## Neurospora crassa mef1 (Elongation factor G, mitochondrial)

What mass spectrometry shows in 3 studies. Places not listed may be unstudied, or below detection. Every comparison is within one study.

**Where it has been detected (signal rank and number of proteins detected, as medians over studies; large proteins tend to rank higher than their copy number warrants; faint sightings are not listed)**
• cultured cells; rank 480 of 3200 (2 studies, 440 to 530)
• mycelium; rank 550 of 3600 (1 study)
• conidia; rank 660 of 3600 (1 study)